**FAHFA 18:2_26:0**

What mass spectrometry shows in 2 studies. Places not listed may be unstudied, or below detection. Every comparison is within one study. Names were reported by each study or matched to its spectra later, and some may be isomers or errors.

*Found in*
  ear skin (Mus musculus) | 2 studies

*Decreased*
  Spade vs wild type at 4 weeks — ear skin of mice at 4 weeks of age — 2.4× (n=3)
  Spade vs wild type at 8 weeks — ear skin of mice at 8 weeks of age — 3.9× (n=4)
  Spade vs wild type at 10 weeks — ear skin of mice at 10 weeks of age — 12× (n=3)